**Proteins co-purifying with tagged human claudin-24 from dog MDCK-C7 cells**

Claudin-24 is a poorly characterised member of the claudin family, the four-pass transmembrane proteins that make up tight-junction strands. Tagged human claudin-24 was expressed in the MDCK-C7 dog kidney epithelial line and captured with GFP-binding nanobodies. Pull-downs from cells expressing free eGFP served as the control, and proteins were identified against the dog proteome.

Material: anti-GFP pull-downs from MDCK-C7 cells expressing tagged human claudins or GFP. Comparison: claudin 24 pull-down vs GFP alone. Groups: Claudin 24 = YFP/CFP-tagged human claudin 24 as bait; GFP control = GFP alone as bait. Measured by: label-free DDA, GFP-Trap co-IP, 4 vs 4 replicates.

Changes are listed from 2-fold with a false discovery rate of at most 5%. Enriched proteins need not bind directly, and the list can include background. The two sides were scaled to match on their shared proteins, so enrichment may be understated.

Of 1964 proteins tested, 91 were enriched.

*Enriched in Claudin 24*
RDH14 (Retinol dehydrogenase 14) [J9NWS8] — 190x, 4/4 agree
SCCPDH (Saccharopine dehydrogenase (putative)) [F1Q2B1] — 7.3x, 4/4 agree
DGKE (Diacylglycerol kinase) [E2RLE5] — 6.2x, 4/4 agree
DAAM1 (Dishevelled associated activator of morphogenesis 1) [E2R292] — 5.7x, 4/4 agree
ATP5MD (ATP synthase membrane subunit DAPIT) [J9PA73] — 4.5x, 4/4 agree
GPRC5B (G protein-coupled receptor class C group 5 member B) [F1PGZ8] — 4.5x, 4/4 agree
ABCD3 (ATP binding cassette subfamily D member 3) [F1P843] — 4.1x, 4/4 agree
GAL3ST2 (Galactose-3-O-sulfotransferase 2) [F1PI99] — 3.9x, 4/4 agree
RPUSD3 (RNA pseudouridylate synthase domain containing 3) [J9NWF9] — 3.8x, 4/4 agree
ISG20 (Interferon stimulated exonuclease gene 20) [F6X5D6] — 3.6x, 4/4 agree
ABCA8 (ATP binding cassette subfamily A member 8) [F6Y634] — 3.6x, 4/4 agree
VAMP5 (Vesicle associated membrane protein 5) [F1Q136] — 3.5x, 4/4 agree
ITPR2 (Inositol 1,4,5-trisphosphate receptor type 2) [F1Q0H6] — 3.4x, 4/4 agree
DHRS7B (Dehydrogenase/reductase 7B) [F1PLI4] — 3.4x, 4/4 agree
ALDH3B1 (Aldehyde dehydrogenase) [E2QZ39] — 3.3x, 4/4 agree
ABHD16A (Abhydrolase domain containing 16A) [E2RQ56] — 3.3x, 4/4 agree
ZFPL1 (Zinc finger protein like 1) [E2RS23] — 3x, 4/4 agree
J9NZZ6 (Uncharacterized protein) — 3x, 4/4 agree
RASSF1 (Ras association domain family member 1) [F6X6F4] — 2.9x, 4/4 agree
PPA2 (Uncharacterized protein) [F1PXU2] — 2.9x, 4/4 agree
SLC25A1 (Solute carrier family 25 member 1) [F1P808] — 2.9x, 4/4 agree
FADS3 (Fatty acid desaturase 3) [F1PZG1] — 2.9x, 4/4 agree
ENTPD3 (Ectonucleoside triphosphate diphosphohydrolase 3) [E2RE57] — 2.8x, 4/4 agree
CHP1 (Calcineurin like EF-hand protein 1) [E2RPH3] — 2.8x, 4/4 agree
CKAP4 (Cytoskeleton associated protein 4) [F1PEI2] — 2.7x, 4/4 agree
FH (Fumarate hydratase) [E2RGR9] — 2.7x, 4/4 agree
OSBPL5 (Oxysterol-binding protein) [E2RF43] — 2.7x, 4/4 agree
ERN1 (Endoplasmic reticulum to nucleus signaling 1) [J9JHD8] — 2.6x, 4/4 agree
VAPA (VAMP associated protein A) [E2R580] — 2.6x, 4/4 agree
SEC11A (Signal peptidase complex catalytic subunit SEC11A) [P67811] — 2.5x, 4/4 agree
FZD6 (Frizzled-6) [Q8WMU5] — 2.5x, 4/4 agree
RNF5 (Ring finger protein 5) [E2QS10] — 2.5x, 4/4 agree
MCU (Mitochondrial calcium uniporter) [F1PD15] — 2.5x, 4/4 agree
GPX8 (Glutathione peroxidase) [J9NXG7] — 2.5x, 4/4 agree
ZDHHC20 (Palmitoyltransferase) [E2REV5] — 2.5x, 4/4 agree
GPAT3 (Glycerol-3-phosphate acyltransferase 3) [E2RRI3] — 2.5x, 4/4 agree
TIMM10 (Translocase of inner mitochondrial membrane 10) [E2R236] — 2.5x, 4/4 agree
MPP7 (Membrane palmitoylated protein 7) [F1P8X0] — 2.5x, 4/4 agree
ITPR3 (Inositol 1,4,5-trisphosphate receptor type 3) [E2RMC0] — 2.4x, 4/4 agree
IFRD1 (Interferon related developmental regulator 1) [E2R3H7] — 2.4x, 4/4 agree
SLC12A4 (K-Cl cotransporter) [Q5KU49] — 2.4x, 4/4 agree
ALG2 (ALG2, alpha-1,3/1,6-mannosyltransferase) [F6X6I6] — 2.4x, 4/4 agree
AURKA (Aurora kinase A) [J9NYY2] — 2.4x, 4/4 agree
TAX1BP1 (Tax1 binding protein 1) [E2R029] — 2.4x, 4/4 agree
LOC488767 (Uncharacterized protein) [J9P1F7] — 2.4x, 4/4 agree
HSPA8 (Uncharacterized protein) [E2R0T6] — 2.4x, 4/4 agree
DGAT1 (O-acyltransferase) [E2RDN4] — 2.4x, 4/4 agree
ALDH1L2 (10-formyltetrahydrofolate dehydrogenase) [E2RC62] — 2.4x, 4/4 agree
REEP5 (Receptor expression-enhancing protein) [E2R7A9] — 2.3x, 2/2 agree
SEC61G (Protein transport protein Sec61 subunit gamma) [P60058] — 2.3x, 4/4 agree
TMTC3 (Transmembrane and tetratricopeptide repeat containing 3) [E2QUG9] — 2.3x, 4/4 agree
ABCB8 (ATP binding cassette subfamily B member 8) [E2RHJ0] — 2.3x, 4/4 agree
RRAS2 (RAS related 2) [F1P9Z4] — 2.3x, 4/4 agree
TMEM165 (Transmembrane protein 165) [F1PU63] — 2.3x, 4/4 agree
RAP1A (RAP1A, member of RAS oncogene family) [E2R2M7] — 2.3x, 4/4 agree
PRAF2 (PRA1 family protein) [E2R730] — 2.3x, 4/4 agree
OSBPL3 (Oxysterol-binding protein) [E2QYC5] — 2.2x, 4/4 agree
CYCS (Cytochrome c) [P00011] — 2.2x, 4/4 agree
CANX (Calnexin) [P24643] — 2.2x, 4/4 agree
SPCS2 (Signal peptidase complex subunit 2) [Q28250] — 2.2x, 4/4 agree
LPGAT1 (Lysophosphatidylglycerol acyltransferase 1) [F1P6I5] — 2.2x, 4/4 agree
MBOAT7 (Membrane bound O-acyltransferase domain containing 7) [E2R3X6] — 2.2x, 4/4 agree
SFXN3 (Sideroflexin) [F1P9J9] — 2.2x, 4/4 agree
OSBPL8 (Oxysterol-binding protein) [J9NTR3] — 2.2x, 4/4 agree
ACTN4 (Actinin alpha 4) [L7N071] — 2.2x, 4/4 agree
ATP11A (Phospholipid-transporting ATPase) [F1PX25] — 2.2x, 4/4 agree
PLEKHA5 (Pleckstrin homology domain containing A5) [E2RD14] — 2.2x, 4/4 agree
HSD3B7 (Hydroxy-delta-5-steroid dehydrogenase, 3 beta- and steroid delta-isomerase 7) [E2QS16] — 2.2x, 4/4 agree
BAG5 (BCL2 associated athanogene 5) [E2RAG6] — 2.2x, 4/4 agree
ACBD5 (Acyl-CoA-binding domain-containing protein 5) [F1PSM6] — 2.1x, 4/4 agree
FAF2 (Fas associated factor family member 2) [E2R2I4] — 2.1x, 4/4 agree
DNAJC1 (DnaJ homolog subfamily C member 1) [F1PMR9] — 2.1x, 4/4 agree
ERLIN2 (ER lipid raft associated 2) [E2QY23] — 2.1x, 4/4 agree
PPM1K (Protein phosphatase, Mg2+/Mn2+ dependent 1K) [E2RJI1] — 2.1x, 4/4 agree
PPOX (Protoporphyrinogen oxidase) [E2RG94] — 2.1x, 4/4 agree
VDAC2 (Voltage dependent anion channel 2) [E2R948] — 2.1x, 4/4 agree
TMPO (Thymopoietin) [E2R4J2] — 2.1x, 4/4 agree
CISD2 (CDGSH iron sulfur domain 2) [E2R702] — 2.1x, 4/4 agree
YIPF3 (Yip1 domain family member 3) [E2RH62] — 2.1x, 4/4 agree
TIMM9 (Translocase of inner mitochondrial membrane 9) [J9NRU3] — 2.1x, 4/4 agree
COA1 (Cytochrome c oxidase assembly factor 1 homolog) [J9NSM1] — 2x, 4/4 agree
C6H16orf58 (Chromosome 6 C16orf58 homolog) [E2RSC3] — 2x, 4/4 agree
TGFBR1 (Receptor protein serine/threonine kinase) [J9NST9] — 2x, 4/4 agree
PDIA6 (Uncharacterized protein) [E2RB37] — 2x, 4/4 agree

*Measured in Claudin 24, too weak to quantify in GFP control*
CLDN24 (Claudin-24) [A6NM45] from Homo sapiens — 4/4 replicates
UBAC2 (UBA domain containing 2) [F1PNS2] — 4/4 replicates
CALM1 (Uncharacterized protein) [E2REK6] — 4/4 replicates
NUP160 (Nucleoporin 160) [F1PAZ3] — 4/4 replicates
CORO1C (Coronin) [F1Q1F6] — 4/4 replicates
LMBRD2 (LMBR1 domain containing 2) [E2R581] — 4/4 replicates
CASK (Calcium/calmodulin dependent serine protein kinase) [J9NZ27] — 4/4 replicates

Retinol dehydrogenase 14 is enriched almost 200-fold, far above any other protein, and claudin-24 was detected in its pull-downs but not in the controls. Most other hits are modest enrichments of ER and mitochondrial membrane proteins. The membrane-associated guanylate kinase scaffold CASK was detected only with the bait.